**VIT_15s0046g02300 Cysteine synthase, Vitis vinifera**

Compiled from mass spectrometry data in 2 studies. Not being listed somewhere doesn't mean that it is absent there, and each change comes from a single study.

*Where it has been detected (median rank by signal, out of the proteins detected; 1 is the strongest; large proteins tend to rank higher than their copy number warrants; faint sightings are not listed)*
leaf | no. 410 of 2900 (1 study)
leaf (Vitis vinifera with Grapevine red blotch virus) | no. 420 of 3000 (1 study)
leaf petiole (Vitis vinifera with Grapevine red blotch virus) | no. 640 of 4000 (1 study)
berry skin | no. 330 of 1000 (1 study)
berry skin (Vitis vinifera with Vitis labrusca) | no. 290 of 820 (1 study)
leaf petiole | no. 750 of 3900 (1 study)
berry skin (Vitis vinifera with Vitis berlandieri with Vitis riparia) | no. 420 of 1000 (1 study)
young leaf | no. 900 of 2400 (1 study)
young leaf (Vitis vinifera with Grapevine red blotch virus) | no. 1100 of 2400 (1 study)